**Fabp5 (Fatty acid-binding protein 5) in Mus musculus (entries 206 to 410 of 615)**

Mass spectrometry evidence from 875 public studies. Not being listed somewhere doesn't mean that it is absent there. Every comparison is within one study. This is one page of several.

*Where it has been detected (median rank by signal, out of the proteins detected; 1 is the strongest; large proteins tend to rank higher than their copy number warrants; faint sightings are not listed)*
prefrontal cortex [no. 790 of 5600 (4 studies, 330 to 1100)]
Pfa1 cells [no. 680 of 4100 (1 study)]
muscle satellite cells [no. 560 of 2700 (1 study)]
liver [no. 730 of 4500 (94 studies, middle half 360 to 1000)]
activated T cells [no. 520 of 2300 (1 study)]
reticulocytes [no. 510 of 2000 (1 study)]
Th2 cells [no. 970 of 7200 (2 studies, 540 to 1400)]
diaphragm [no. 900 of 6100 (1 study)]
primary myoblasts [no. 830 of 5000 (2 studies, 480 to 1200)]
granulosa cells [no. 660 of 3200 (1 study)]
lineage-negative bone marrow cells [no. 750 of 4000 (1 study)]
MC3T3 cells [no. 260 of 480 (1 study)]
blood plasma [no. 340 of 840 (7 studies, 140 to 500)]
aortic arch [no. 530 of 1900 (2 studies, 190 to 860)]
jejunum [no. 890 of 5400 (3 studies, 730 to 1900)]
intestine [no. 1100 of 7600 (3 studies, 360 to 1200)]
osteoclasts [no. 710 of 3400 (1 study)]
motor cortex [no. 570 of 2100 (1 study)]
renal proximal tubule cells [no. 580 of 2000 (1 study)]
abscess interface (Mus musculus with Staphylococcus aureus) [no. 600 of 2200 (1 study)]
monocytic MDSCs [no. 560 of 1900 (1 study)]
MutuDC cells [no. 1000 of 6400 (1 study)]
Hoxb8 progenitor cells [no. 900 of 4800 (1 study)]
B16-F10 cells [no. 1100 of 7400 (1 study)]
muscle [no. 790 of 3500 (1 study)]
soleus muscle [no. 880 of 4200 (7 studies, 280 to 1200)]
BMA3.1A7 cells [no. 1000 of 5500 (1 study)]
cardiomyocytes [no. 860 of 3900 (2 studies, 450 to 1300)]
skin fibroblasts [no. 1000 of 5400 (1 study)]
Paneth cells [no. 930 of 4600 (1 study)]
TtT/GF cells [no. 620 of 2000 (1 study)]
large intestine [no. 1200 of 7300 (1 study)]
gastric epithelial cells [no. 950 of 4400 (1 study)]
preCFU-E bone marrow progenitors [no. 960 of 4400 (1 study)]
skeletal muscle [no. 850 of 3500 (12 studies, middle half 500 to 1300)]
rectus femoris muscle [no. 760 of 2700 (1 study)]
cerebrospinal fluid [no. 640 of 1900 (4 studies, 600 to 720)]
peritoneal mast cells [no. 1000 of 4700 (1 study)]
aorta [no. 780 of 2800 (6 studies, 490 to 1200)]
hepatocytes [no. 1100 of 5300 (4 studies, 190 to 2900)]
AML cells [no. 1100 of 5600 (1 study)]
GT1-7 cells [no. 970 of 4200 (1 study)]
mammary xenograft tumor (Homo sapiens with Mus musculus) [no. 1400 of 8100 (1 study)]
sublingual gland [no. 940 of 3900 (1 study)]
hematopoietic stem cells [no. 590 of 1500 (3 studies, 510 to 4200)]
rod photoreceptors [no. 500 of 1100 (1 study)]
quadriceps muscle [no. 990 of 4200 (2 studies, 860 to 1100)]
glomerular endothelial cells [no. 970 of 4000 (1 study)]
heart infarct border zone [no. 830 of 2900 (1 study)]
synovial fluid [no. 690 of 2000 (1 study)]
intestinal organoids [no. 1200 of 5300 (2 studies, 780 to 1600)]
circle of Willis [no. 1000 of 4000 (1 study)]
thoracic aorta [no. 1500 of 7900 (1 study)]
blood basophils [no. 1000 of 3700 (1 study)]
lung tumor-derived cells [no. 710 of 1800 (1 study)]
Paneth cells (Mus musculus with Salmonella enterica) [no. 1100 of 4600 (1 study)]
medial prefrontal cortex [no. 830 of 2400 (1 study)]
kidney abscess (Mus musculus with Staphylococcus aureus) [no. 800 of 2100 (1 study)]
pancreatic islets [no. 1300 of 5900 (5 studies, 620 to 5300)]
neural retina [no. 1400 of 6200 (2 studies, 1300 to 1500)]
retina [no. 1200 of 4400 (13 studies, middle half 1100 to 1300)]
cochlea [no. 660 of 1300 (1 study)]
cecum [no. 1200 of 4200 (1 study)]
small intestine [no. 1500 of 6000 (2 studies, 1400 to 1500)]
intestinal crypts [no. 1200 of 3800 (2 studies, 380 to 1900)]
MIN6 cells [no. 1400 of 5600 (2 studies, 1100 to 1700)]
fibroblasts [no. 1500 of 6400 (2 studies, 1400 to 1600)]
gastrocnemius muscle [no. 1100 of 3400 (5 studies, 970 to 2000)]
kidney glomerulus [no. 1800 of 8800 (1 study)]
skeletal muscle fibers [no. 780 of 1700 (2 studies, 600 to 960)]
microglia [no. 1400 of 5200 (9 studies, middle half 620 to 2000)]
lymph node fibroblastic reticular cells [no. 1000 of 2800 (1 study)]
embryonic stem cells [no. 1400 of 5000 (24 studies, middle half 910 to 2700)]
dentate gyrus [no. 1200 of 3800 (2 studies, 630 to 1800)]
hippocampal graft (Homo sapiens with Mus musculus) [no. 1800 of 7600 (1 study)]
full-grown oocytes [no. 1100 of 3200 (2 studies, 150 to 2100)]
LLC cells [no. 1500 of 5500 (1 study)]
CLU177 cells [no. 1300 of 4100 (1 study)]
pluripotent stem cells [no. 1700 of 7000 (1 study)]
gastruloids [no. 1500 of 5000 (1 study)]
spleen T cells [no. 1200 of 3300 (1 study)]
brain endothelial cells [no. 1400 of 4300 (5 studies, 90 to 2300)]
colon (Mus musculus with Citrobacter rodentium) [no. 1500 of 4700 (1 study)]
activated CD4+ T cells [no. 1400 of 4600 (2 studies, 1300 to 1600)]
colon [no. 1200 of 3300 (12 studies, middle half 860 to 1300)]
cecal submucosal edema [no. 980 of 2100 (1 study)]
extensor digitorum longus muscle [no. 1400 of 3400 (2 studies, 1000 to 1700)]
LSK hematopoietic stem and progenitor cells [no. 920 of 1500 (1 study)]
naive CD4+ T cells [no. 1500 of 3800 (3 studies, 1200 to 2400)]
hepatoma cells [no. 2300 of 8600 (1 study)]
muscle stem cells [no. 1900 of 5900 (2 studies, 700 to 3000)]
glomerulus [no. 1600 of 4200 (5 studies, 150 to 3500)]
lung neutrophils [no. 1600 of 4000 (2 studies, 770 to 2400)]
kidney [no. 1800 of 5200 (22 studies, middle half 1400 to 2100)]
MEF cells [no. 1800 of 5100 (1 study)]
flexor digitorum brevis muscle [no. 1100 of 1700 (1 study)]
bone marrow pro/pre-B cells [no. 1800 of 4200 (1 study)]
tibialis anterior muscle [no. 1300 of 2000 (3 studies, 1100 to 1300)]
spermatogonia [no. 2300 of 5900 (2 studies, 1800 to 2800)]
glomeruli [no. 3000 of 9700 (1 study)]
naive CD8+ T cells [no. 2100 of 4700 (2 studies, 2000 to 2200)]
mini-oocytes [no. 2500 of 6000 (1 study)]
podocytes [no. 2700 of 5500 (2 studies, 2400 to 2900)]
B cells [no. 3000 of 6800 (2 studies, 2800 to 3200)]
activated B cells [no. 3200 of 7800 (2 studies, 2300 to 4100)]
spermatocytes [no. 3200 of 7000 (1 study)]
Hoxb8-derived neutrophils [no. 2400 of 3900 (1 study)]
intestinal epithelial cells [no. 3300 of 7300 (1 study)]
blood myeloid cells [no. 3100 of 6000 (1 study)]
proximal colon [no. 3300 of 5900 (1 study)]
bone marrow neutrophils [no. 2800 of 4200 (1 study)]
spleen B cells [no. 3400 of 5900 (2 studies, 2700 to 4000)]
small intestine epithelium [no. 3100 of 4900 (1 study)]
round spermatids [no. 3600 of 6100 (2 studies, 2800 to 4400)]
colon epithelial cells [no. 4000 of 6800 (3 studies, 670 to 4500)]
ileum [no. 3900 of 6100 (1 study)]
kidney tubules [no. 4100 of 6600 (1 study)]
mast cells [no. 4200 of 6600 (1 study)]
distal colon [no. 4000 of 6000 (1 study)]

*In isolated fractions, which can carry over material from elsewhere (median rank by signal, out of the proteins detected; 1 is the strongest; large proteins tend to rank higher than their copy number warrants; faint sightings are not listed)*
gonadal white adipocytes, culture medium [no. 20 of 6900 (1 study)]
dental epithelium, nucleus [no. 16 of 2000 (1 study)]
cortical neuron soma, soma [no. 50 of 5800 (1 study)]
cortical neuron neurites, neurites [no. 55 of 4500 (1 study)]
lens, membranes [no. 24 of 330 (1 study)]
dental epithelium, cytoplasm [no. 46 of 790 (1 study)]
cancer-associated fibroblasts, culture medium [no. 98 of 3400 (1 study)]
lens, cytoskeleton [no. 25 of 200 (1 study)]
cerebral cortex, synaptoneurosomes [no. 190 of 8600 (1 study)]
brown adipocytes, mitochondria [no. 130 of 3200 (1 study)]
primary neurons, culture medium [no. 54 of 470 (1 study)]
cortical cultures, culture medium (Mus musculus with Human alphaherpesvirus 1) [no. 130 of 2600 (1 study)]
hippocampus, soluble fraction [no. 100 of 1500 (1 study)]
small intestinal epithelial cells, cytosol [no. 190 of 4900 (1 study)]
brain microvessels, microvascular fragments [no. 280 of 9100 (1 study)]
iKras PDAC cells, OOPS organic phase [no. 160 of 2600 (1 study)]
cortical cultures, culture medium [no. 150 of 2500 (1 study)]
cortical neurons, axons [no. 110 of 1100 (1 study)]
TKE2 cells, extracellular vesicles [no. 110 of 1200 (1 study)]
cerebral cortex, cytosol [no. 300 of 8200 (1 study)]
hippocampus, cytosol [no. 300 of 7800 (1 study)]
Tm1 cells, culture medium [no. 110 of 940 (1 study)]
C2C12 cells, cytoplasm [no. 290 of 6900 (1 study)]
bone marrow-derived macrophages, culture medium [no. 130 of 1200 (1 study)]
Melan-a cells, culture medium [no. 110 of 850 (1 study)]
blood serum, chylomicrons [no. 70 of 320 (1 study)]
inferior colliculus, synaptosome-enriched P2 fraction [no. 270 of 4700 (1 study)]
frontal cortex, synaptosomes [no. 230 of 3000 (1 study)]
bone marrow, cytoplasm [no. 360 of 7300 (1 study)]
bone marrow-derived macrophages, extracellular vesicles [no. 130 of 830 (1 study)]
astrocytes, culture medium [no. 260 of 3400 (1 study)]
brain, synaptoneurosomes [no. 300 of 4300 (1 study)]
blood serum, VLDL [no. 160 of 960 (1 study)]
liver, nuclear extract [no. 420 of 6500 (1 study)]
brain endothelial cells, culture medium [no. 240 of 2000 (1 study)]
iKras PDAC cells, RNA-bound proteins (OOPS interface) [no. 250 of 2200 (1 study)]
Neuro-2a cells, soluble fraction [no. 190 of 1300 (1 study)]
lung, nuclear extract [no. 480 of 7400 (1 study)]
RAW264.7 cells, culture medium [no. 160 of 680 (1 study)]
reprogrammed hepatocytes, culture medium [no. 250 of 1700 (1 study)]
embryonic fibroblasts, cytoplasm [no. 290 of 2000 (1 study)]
4T1 cells, extracellular vesicles [no. 220 of 1100 (1 study)]
MH-S cells, extracellular vesicles [no. 430 of 4300 (1 study)]
RAW264.7 cells, exosomes [no. 190 of 790 (1 study)]
primary hepatocytes, culture medium [no. 380 of 2900 (1 study)]
embryonic fibroblasts, culture medium [no. 330 of 2200 (2 studies, 210 to 450)]
bone marrow-derived macrophages, phagosomes [no. 340 of 2100 (1 study)]
cortical neurons, membranes [no. 320 of 1900 (1 study)]
spinal cord, insoluble fraction [no. 460 of 3800 (1 study)]
hepatocytes, culture medium [no. 280 of 1400 (1 study)]
synaptosomes [no. 370 of 2300 (2 studies, 330 to 410)]
hepatic stellate cells, cytosol [no. 440 of 3100 (1 study)]
MIN6 cells, culture medium [no. 270 of 1100 (1 study)]
striatum, synaptic membranes [no. 410 of 2400 (1 study)]
T-cell blasts, T-cell immunological synaptosomes [no. 540 of 3300 (1 study)]
heart, membranes [no. 650 of 4900 (1 study)]
cerebellar neurons, axons [no. 330 of 1100 (1 study)]
hippocampus, P2 membrane fraction [no. 530 of 2900 (1 study)]
brain, mitochondria [no. 500 of 2400 (3 studies, 320 to 610)]
liver, mitochondria [no. 460 of 2000 (1 study)]
brain, extracellular vesicles [no. 470 of 2100 (1 study)]
primary myoblasts, cytoplasm [no. 640 of 3800 (1 study)]
cerebral cortex, synaptosomes [no. 830 of 6400 (2 studies, 770 to 900)]
skeletal muscle, soluble fraction [no. 580 of 3100 (1 study)]
liver, membranes [no. 630 of 3500 (1 study)]
pancreatic cancer cells, culture medium [no. 580 of 2800 (1 study)]
hippocampus, synaptosomes [no. 780 of 4900 (4 studies, 550 to 870)]
embryonic stem cells, cytosol [no. 670 of 3300 (1 study)]
liver, cytoplasm [no. 960 of 6600 (1 study)]
early differentiated embryonic stem cells, chromatin [no. 780 of 4200 (1 study)]
brain, membranes [no. 580 of 2300 (2 studies, 180 to 970)]
induced regulatory T cells, cell surface [no. 590 of 2400 (1 study)]
T-cell blasts, exosomes [no. 690 of 3100 (1 study)]
brain, synaptic vesicles [no. 720 of 3100 (1 study)]
epiblast stem cells, chromatin [no. 850 of 4000 (1 study)]
bone marrow, membranes [no. 1300 of 8500 (1 study)]
bone marrow neutrophils, neutrophil extracellular traps [no. 940 of 4600 (1 study)]
pancreas, soluble fraction [no. 940 of 4000 (1 study)]
striatum, synaptosomes [no. 1300 of 7800 (1 study)]
heart left ventricle, soluble fraction [no. 1100 of 5500 (1 study)]
liver, post-nuclear supernatant [no. 970 of 3800 (1 study)]
kidney, nuclear extract [no. 1400 of 7200 (1 study)]
embryonic fibroblasts, membranes [no. 1100 of 3700 (1 study)]
brown adipose tissue, mitochondria [no. 1200 of 4300 (1 study)]
brain and spinal cord, myelin [no. 1300 of 4400 (1 study)]
embryonic stem cells, chromatin [no. 1900 of 7900 (1 study)]